# PF07_0014 (Leucine-rich repeat and coiled-coil domain-containing protein PF3D7_0703800) in Plasmodium falciparum

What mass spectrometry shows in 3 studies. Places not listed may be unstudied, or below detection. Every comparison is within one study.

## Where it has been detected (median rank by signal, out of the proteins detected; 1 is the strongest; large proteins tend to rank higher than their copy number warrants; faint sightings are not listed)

- stage V gametocytes	#590 of 2300 (1 study)
- ookinetes	#550 of 1400 (1 study)
- cultured cells	#2100 of 4100 (1 study)
- gametocytes	#3100 of 4700 (1 study)

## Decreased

- Plasmodium falciparum parasites in cultured human red blood cells, whole cell lysate | GID2 knockout vs wild type | 1.6-fold (n=5)
- Plasmodium falciparum IGP2 gametocytes in cultured human red blood cells | DPL deletion vs wild type, day 6 | 7.2-fold (n=4)
- Plasmodium falciparum IGP2 gametocytes in cultured human red blood cells | DPL deletion vs wild type, day 9 | 7.5-fold (n=4)
- Plasmodium falciparum IGP2 gametocytes in cultured human red blood cells | DPL deletion vs wild type, day 12 | 10-fold (n=4)